## Homo sapiens NCAPG, Condensin complex subunit 3 [Q9BPX3] (entries 1 to 273 of 821)

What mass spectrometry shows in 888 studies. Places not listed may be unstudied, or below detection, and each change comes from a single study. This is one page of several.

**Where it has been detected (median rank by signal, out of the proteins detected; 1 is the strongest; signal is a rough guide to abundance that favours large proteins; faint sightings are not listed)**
* MDA-MB-231-LM2 cells: #260 of 5600 (1 study)
* LM2 cells: #340 of 7400 (1 study)
* MUTZ-3 cells: #270 of 4200 (1 study)
* KBM-7 cells: #480 of 7500 (1 study)
* NALM-6 cells: #520 of 8100 (1 study)
* low-grade serous ovarian cancer cells: #360 of 3400 (1 study)
* 1BR3-hTERT cells: #560 of 7400 (1 study)
* A549 cells (Homo sapiens with Simian adenovirus Y25 with Severe acute respiratory syndrome coronavirus 2): #560 of 6400 (1 study)
* Patu-T cells: #380 of 2800 (1 study)
* 1321N1 cells: #780 of 11000 (1 study)
* OCI-Ly1 cells: #670 of 7900 (1 study)
* SEM cells: #680 of 8100 (1 study)
* NCI-H1568 cells: #660 of 7200 (1 study)
* SNU-C5 cells (Homo sapiens with Escherichia coli): #780 of 9100 (1 study)
* T2 cells: #590 of 4700 (1 study)
* giant cell tumor of bone cells: #730 of 7000 (1 study)
* K029A cells: #720 of 6600 (1 study)
* 293T cells (Homo sapiens with Severe acute respiratory syndrome coronavirus 2): #800 of 7600 (1 study)
* SNU-C5 cells: #830 of 8000 (1 study)
* U1 cells (Homo sapiens with Human immunodeficiency virus 1): #760 of 6400 (1 study)
* ovarian clear cell carcinoma cells: #760 of 6100 (1 study)
* JeKo-1 cells: #730 of 5500 (1 study)
* fibroblasts (Homo sapiens with Murine respirovirus): #840 of 7300 (1 study)
* LN-229 cells: #530 of 2900 (1 study)
* SNU-423 cells: #800 of 6600 (1 study)
* ML-2 cells: #760 of 5800 (1 study)
* MEG-01 cells: #870 of 7400 (1 study)
* cultured breast cell line: #870 of 6900 (1 study)
* BLM cells: #920 of 7700 (1 study)
* TEX cells: #870 of 6800 (1 study)
* lymphoblastoid cells: #640 of 3600 (2 studies, 550 to 720)
* osteosarcoma cells: #900 of 7100 (1 study)
* DAOY cells: #830 of 5900 (2 studies, 750 to 900)
* brain organoids (Homo sapiens with Oropouche virus): #780 of 5200 (1 study)
* C-28/I2 cells: #680 of 3800 (1 study)
* A673 cells: #870 of 5900 (2 studies, 790 to 950)
* OECM-1 cells: #920 of 6700 (1 study)
* MEL202 R625G-DEG cells: #1000 of 7900 (1 study)
* A549 cells (Homo sapiens with Human adenovirus C serotype 5): #850 of 5600 (1 study)
* A549 cells (Homo sapiens with Influenza B virus): #860 of 5300 (1 study)
* 293T cells: #880 of 5400 (2 studies, 810 to 950)
* Hep3B2.1-7 cells: #1000 of 6600 (1 study)
* A549-hACE2 cells (Homo sapiens with Severe acute respiratory syndrome coronavirus 2): #1000 of 6700 (1 study)
* mammary epithelial and breast cancer cell lines: #820 of 4300 (1 study)
* LNCaP AI cells: #1000 of 6700 (1 study)
* D283 Med cells: #1200 of 9600 (1 study)
* HMy2.C1R cells: #1100 of 7700 (1 study)
* NT2-D1 cells: #880 of 4800 (1 study)
* cervical squamous cell carcinoma cells: #1000 of 6300 (1 study)
* MOLT-4 cells: #970 of 5600 (2 studies, 900 to 1000)
* A549-ACE2 cells: #980 of 5700 (3 studies, 620 to 1500)
* A549-ACE2 cells (Homo sapiens with Severe acute respiratory syndrome coronavirus 2): #990 of 5700 (3 studies, 610 to 1600)
* A549-hACE2 cells: #1100 of 6700 (1 study)
* HAP1 cells: #1100 of 7000 (12 studies, middle half 720 to 1300)
* KYSE-270 cells: #1200 of 8300 (1 study)
* CD8+ CAR-T cells: #1100 of 6400 (1 study)
* cultured cancer cells: #1200 of 8300 (1 study)
* U2OS cells: #940 of 5000 (19 studies, middle half 660 to 1300)
* COR-L24 cells: #1200 of 8500 (1 study)
* TIG-3 cells: #1100 of 6700 (1 study)
* OCI-AML5 cells: #1000 of 5900 (1 study)
* HUVEC-CS cells: #1100 of 5900 (1 study)
* LS1034 cells: #1200 of 7900 (1 study)
* cardiac organoids: #1100 of 6600 (1 study)
* bladder cancer cell lines: #970 of 4900 (1 study)
* HEL92.1.7 cells: #1100 of 5800 (1 study)
* HFE145 cells: #680 of 2400 (1 study)
* glioma stem cells: #1200 of 7000 (3 studies, 1000 to 2200)
* PANC-1 and stellate cell co-culture: #630 of 2000 (1 study)
* MM6 cells: #1100 of 5900 (1 study)
* RS4;11 cells: #1100 of 5800 (1 study)
* dermal microvascular endothelial cells: #1200 of 6700 (2 studies, 950 to 1400)
* triple-negative breast cancer cells: #680 of 2300 (1 study)
* OCI-AML2 cells: #1000 of 5200 (2 studies, 970 to 1100)
* GP2d cells: #1100 of 6200 (1 study)
* embryoid bodies: #1200 of 7200 (1 study)
* KG-1a cells: #1100 of 6000 (1 study)
* LS180 cells: #1500 of 11000 (1 study)
* pancreatic stellate cells: #950 of 4200 (1 study)
* GAMG cells: #1200 of 7000 (2 studies, 1000 to 1400)
* H9 embryonic stem cells: #990 of 4600 (1 study)
* UM-UC-3 cells: #950 of 4100 (2 studies, 570 to 1300)
* SK-MEL-28 cells: #1500 of 11000 (1 study)
* Huh7 cells (Homo sapiens with Severe acute respiratory syndrome coronavirus 2): #1300 of 7600 (1 study)
* bone marrow reticulocytes: #620 of 1700 (1 study)
* CHME3 cells: #920 of 3800 (1 study)
* MO3.13 cells: #670 of 2000 (3 studies, 620 to 890)
* CHP-212 cells: #660 of 1900 (1 study)
* Ewing sarcoma xenograft tumors (Homo sapiens with Mus musculus): #1100 of 5600 (1 study)
* MDA-MB-468 cells: #1100 of 5600 (5 studies, 370 to 1200)
* U937 cells: #1100 of 5400 (6 studies, 690 to 1700)
* lymphoma cell lines: #1500 of 9100 (1 study)
* ERα-CALUX cells: #1000 of 4700 (1 study)
* hTERT RPE-1 cells: #1300 of 7100 (3 studies, 1100 to 1500)
* HPB-ALL cells: #870 of 3200 (1 study)
* SK-MEL-147 cells: #1400 of 8000 (1 study)
* Panc 10.05 cells: #1100 of 5500 (1 study)
* SD-1 cells: #1200 of 5700 (1 study)
* T24 cells: #1000 of 4400 (4 studies, 470 to 2200)
* AC16 cells: #1300 of 6500 (2 studies, 1200 to 1400)
* HEK293T cells: #1200 of 5300 (45 studies, middle half 980 to 1600)
* JJN-3 cells: #1500 of 8400 (1 study)
* SIG-M5 cells: #1200 of 5800 (1 study)
* induced pluripotent stem cells: #1400 of 7300 (17 studies, middle half 1300 to 2000)
* bone marrow mesenchymal stem cells: #1400 of 7100 (1 study)
* BT-549 cells: #1200 of 5900 (4 studies, 970 to 2700)
* Caco-2 cells: #1200 of 5700 (4 studies, 900 to 2300)
* LM3 cells: #1200 of 5300 (1 study)
* Jurkat cells: #1200 of 5900 (18 studies, middle half 890 to 1400)
* A375R cells: #1200 of 5600 (1 study)
* Ramos cells: #1100 of 4500 (5 studies, 810 to 1300)
* VM-Cub-1 cells: #800 of 2400 (1 study)
* LUHMES cells: #1100 of 4700 (2 studies, 990 to 1300)
* activated CD4+ T cells: #970 of 3400 (1 study)
* SK-N-BE(2) cells (Homo sapiens with Human alphaherpesvirus 3): #1200 of 5600 (1 study)
* CCRF-CEM cells: #1000 of 3600 (1 study)
* PNT1A cells: #1200 of 5300 (1 study)
* Mono-Mac-6 cells: #1300 of 6000 (1 study)
* RPE1 cells: #1100 of 4600 (3 studies, 1000 to 3900)
* VCaP cells: #1300 of 6300 (2 studies, 540 to 2100)
* KARPAS-45 cells: #970 of 3400 (1 study)
* SW1990 cells: #1400 of 7000 (1 study)
* HCCLM3 cells: #1300 of 5800 (1 study)
* pancreatic cancer cells: #1400 of 7000 (2 studies)
* SKM-1 cells: #1300 of 6000 (1 study)
* HEK293T cells (Homo sapiens with Severe acute respiratory syndrome coronavirus 2): #1200 of 5200 (1 study)
* A375 cells: #1300 of 6000 (13 studies, middle half 1100 to 1500)
* SW620 cells: #1400 of 6500 (5 studies, 1200 to 2300)
* BxPC-3 cells: #980 of 3300 (3 studies, 980 to 1600)
* colorectal cancer organoids: #1300 of 6300 (2 studies, 990 to 1700)
* HLE-B3 cells: #1200 of 4600 (1 study)
* SET-2 cells: #1300 of 5900 (1 study)
* KG-1 cells: #1300 of 6000 (1 study)
* U-87 MG cells: #1500 of 7400 (3 studies, 1400 to 1800)
* GSC456 glioblastoma stem cells: #1400 of 7000 (1 study)
* HPNE cells: #1200 of 4900 (1 study)
* Huh7 cells (Homo sapiens with MERS coronavirus): #1400 of 6900 (1 study)
* EGI-1 cells: #1300 of 5800 (1 study)
* T-REx-293 cells: #1500 of 7100 (2 studies, 1100 to 1800)
* UT-7 cells: #1300 of 5900 (1 study)
* embryonic stem cells: #1500 of 7200 (5 studies, 780 to 2000)
* neuroblastoma cells: #1100 of 3800 (1 study)
* vertebra bone marrow: #1300 of 5400 (1 study)
* fibroblasts: #1500 of 7500 (2 studies, 820 to 2200)
* CD4+ CAR-T cells: #1300 of 5100 (1 study)
* MV4-11 cells: #1400 of 6300 (6 studies, 1400 to 2500)
* B-ALL cells: #760 of 1800 (1 study)
* Kasumi-1 cells: #1200 of 4500 (3 studies, 1100 to 1800)
* ACH-3P cells: #920 of 2600 (1 study)
* Caco-2 cells (Homo sapiens with Severe acute respiratory syndrome coronavirus 2): #1300 of 5100 (4 studies, 1100 to 2700)
* prostate tumor orthograft (Homo sapiens with Mus musculus): #980 of 3000 (1 study)
* A1847 cells: #1200 of 4400 (1 study)
* renal proximal tubular epithelial cells (Homo sapiens with BK polyomavirus): #1600 of 7500 (1 study)
* MOLT-16 cells: #1100 of 3400 (1 study)
* Flp-In 293 cells: #1600 of 7700 (1 study)
* OVCAR-8 cells: #1400 of 6000 (3 studies, 970 to 2200)
* WM239A cells: #1500 of 7200 (1 study)
* HFFF-TERT fibroblasts (Homo sapiens with Vaccinia virus): #1500 of 6900 (2 studies, 1400 to 1600)
* PL-21 cells: #1400 of 5700 (1 study)
* CD4+ T cells: #1600 of 7700 (3 studies, 1300 to 3100)
* QBI-293 cells: #1500 of 7000 (1 study)
* LPS141 cells: #1500 of 6600 (1 study)
* HL-60 cells: #1400 of 5500 (4 studies, 690 to 1600)
* MDA-MB-231 cells: #1300 of 4600 (36 studies, middle half 930 to 1700)
* SH-SY5Y cells: #1600 of 7100 (15 studies, middle half 1400 to 2000)
* LOUCY cells: #1100 of 3600 (1 study)
* tumor pericytes: #1400 of 5600 (1 study)
* C1R cells: #890 of 2200 (1 study)
* HEK293 cells: #1400 of 6000 (46 studies, middle half 1200 to 1900)
* T-ALL cells: #1600 of 7500 (1 study)
* P12-ICHIKAWA cells: #1100 of 3300 (1 study)
* SKOV3-IP1 cells: #1500 of 6300 (1 study)
* H4 neuroglioma cells: #1100 of 3500 (1 study)
* HEK293 Flp-In cells: #1800 of 8400 (1 study)
* RD cells: #1700 of 7700 (2 studies)
* NCI-H1975 cells: #1400 of 5500 (2 studies, 1300 to 1600)
* NB1 cells: #1800 of 8300 (2 studies, 1200 to 2400)
* MelJuSo cells: #1400 of 5000 (2 studies, 1200 to 1600)
* LX-2 cells: #1600 of 7300 (2 studies, 1200 to 2100)
* renal proximal tubular epithelial cells: #1700 of 7500 (1 study)
* Ewing sarcoma cells: #1700 of 7300 (1 study)
* HFFF-TERT fibroblasts: #1600 of 6900 (2 studies, 1500 to 1700)
* MOLM-13 cells: #1400 of 4800 (4 studies, 560 to 1600)
* RKO cells: #1500 of 5600 (8 studies, middle half 1300 to 1700)
* SUM159PT cells: #1500 of 5600 (5 studies, 510 to 2700)
* HPAC cells: #1300 of 4300 (2 studies, 1200 to 1300)
* NCI-H929 cells: #1800 of 8500 (1 study)
* EOL-1 cells: #1500 of 5900 (1 study)
* urothelial cells: #1700 of 7500 (1 study)
* A549 cells (Homo sapiens with Influenza A virus): #1700 of 7100 (4 studies, 980 to 3500)
* K562 cells: #1500 of 6000 (22 studies, middle half 1200 to 1800)
* THP-1 macrophages (Homo sapiens with Vaccinia virus): #1700 of 7200 (1 study)
* 143B cells: #1300 of 4500 (1 study)
* SW480 and SW620 cells: #1200 of 3700 (1 study)
* SaOS-2 cells: #1500 of 5400 (2 studies, 850 to 2100)
* A549-ACE2 cells (Homo sapiens with Severe acute respiratory syndrome-related coronavirus): #1500 of 5700 (1 study)
* BT-20 cells: #1600 of 6000 (2 studies, 1100 to 2100)
* iPS cells: #1300 of 3800 (4 studies, 930 to 1900)
* urothelial cells (Homo sapiens with BK polyomavirus): #1800 of 7500 (1 study)
* OV81.2 cells: #1700 of 7200 (1 study)
* HMC3 cells: #1800 of 8100 (2 studies, 1000 to 2700)
* iPSC-derived cardiac cells: #1700 of 6800 (1 study)
* ALL-SIL cells: #1200 of 3300 (1 study)
* glioblastoma stem cells: #1200 of 3400 (1 study)
* OCI-AML3 cells: #1400 of 4300 (3 studies, 1100 to 1600)
* Panc-1 cells: #1600 of 5900 (7 studies, 1300 to 3800)
* A-498 cells: #1500 of 5300 (2 studies, 1400 to 1700)
* HT-29 cells: #1800 of 7500 (5 studies, 880 to 3600)
* SU.86.86 cells: #1900 of 7900 (1 study)
* HEK293A cells: #1400 of 4400 (1 study)
* NCH82 cells: #1100 of 2600 (1 study)
* AsPC-1 cells: #1600 of 5300 (2 studies, 1500 to 1700)
* BJ-5ta cells: #1700 of 6400 (1 study)
* HaCaT cells: #1800 of 7100 (4 studies, 1300 to 2300)
* WPMY-1 cells: #1200 of 3100 (1 study)
* stem cell-derived cerebral organoids: #1600 of 5600 (1 study)
* SW480 cells: #1800 of 6700 (8 studies, middle half 1400 to 2400)
* HSMM-C3 cells: #1400 of 4100 (1 study)
* HSB-2 cells: #1200 of 3300 (1 study)
* A431 cells: #1700 of 6200 (4 studies, 1400 to 2900)
* A549 cells: #1700 of 6300 (26 studies, middle half 1100 to 2100)
* SK-HEP-1 cells: #1300 of 3600 (1 study)
* neural stem cells: #2000 of 8400 (2 studies, 1700 to 2300)
* Calu-3 cells (Homo sapiens with Severe acute respiratory syndrome coronavirus 2): #1900 of 7400 (4 studies, 1300 to 4200)
* hematopoietic stem cells: #1300 of 3500 (1 study)
* HFE cells: #900 of 1700 (1 study)
* AC16 cells (Homo sapiens with Severe acute respiratory syndrome coronavirus 2): #1500 of 4400 (1 study)
* SK-N-BE(2) cells: #1800 of 6600 (2 studies, 1400 to 2200)
* UMRC-2 cells: #1100 of 2400 (1 study)
* KM12L4a cells: #1700 of 5600 (1 study)
* PEER cells: #1300 of 3400 (1 study)
* HK-2 cells (Homo sapiens with Severe acute respiratory syndrome coronavirus 2): #1500 of 4300 (1 study)
* mesangial cells: #1800 of 6800 (1 study)
* SeAx cells: #1300 of 3500 (1 study)
* soleus muscle: #1700 of 5800 (1 study)
* MIA PaCa-2 cells: #1700 of 5600 (10 studies, middle half 1400 to 2000)
* HCT-15 cells: #1600 of 5400 (1 study)
* SK-BR-3 cells: #1700 of 5600 (3 studies, 660 to 3800)
* THP-1 cells (Homo sapiens with Semliki Forest virus): #1600 of 4900 (1 study)
* SK-MEL-239 cells: #1600 of 4700 (1 study)
* MCF10A cells: #1700 of 5600 (7 studies, 530 to 3700)
* HCT116 cells: #1700 of 5600 (30 studies, middle half 1500 to 2100)
* trophectoderm-like cells: #2100 of 8600 (1 study)
* liver sinusoidal endothelial cells: #1900 of 6800 (1 study)
* naive pluripotent stem cells: #1500 of 4300 (1 study)
* H1792 cells: #1200 of 2900 (1 study)
* PLB-985 cells: #1800 of 5900 (1 study)
* H292 cells: #950 of 1700 (1 study)
* THP-1 cells: #1600 of 5000 (16 studies, middle half 1400 to 2200)
* Ishikawa cells: #1700 of 5400 (2 studies, 1500 to 1900)
* osteoblasts: #2000 of 7100 (1 study)
* iPSC-derived podocytes: #1400 of 3400 (1 study)
* Huh-7 Lunet cells: #1200 of 2700 (1 study)
* U251 cells: #1700 of 5400 (3 studies, 950 to 1800)
* SW1710 cells: #1200 of 2500 (1 study)
* SQ20B cells: #1300 of 3200 (1 study)
* HPAF-II cells: #1700 of 4900 (1 study)
* iPSC-derived astrocytes (Homo sapiens with JC polyomavirus): #2100 of 7600 (1 study)
* MKL-1 cells (Homo sapiens with Merkel cell polyomavirus): #1500 of 3900 (1 study)
* bone marrow stromal stem cells: #1500 of 3700 (1 study)
* A549 cells (Homo sapiens with Severe acute respiratory syndrome coronavirus 2): #1600 of 4500 (3 studies, 1200 to 2200)
* LS174T cells: #1700 of 4700 (2 studies, 1600 to 1700)
* A431/CCKBR cells: #1400 of 3500 (1 study)
* A2780 cells: #2100 of 7300 (3 studies, 2000 to 2400)
* Flp-In T-REx 293 cells: #2200 of 8300 (1 study)
* DLD-1 cells: #1500 of 3800 (9 studies, middle half 1300 to 2200)
* SUP-T1 cells: #1300 of 2700 (2 studies, 1200 to 1300)
* HT-1080 cells: #1700 of 5000 (5 studies, 1600 to 3000)
* MNT-1 cells: #1900 of 5800 (2 studies, 1200 to 2500)
* iPSC-derived neural cells: #2200 of 8300 (1 study)
* JSQ-3 cells: #1400 of 3300 (1 study)
* PC-3 cells: #2000 of 6400 (9 studies, middle half 1700 to 2500)
* OE33 cells: #1700 of 4600 (2 studies, 1400 to 2000)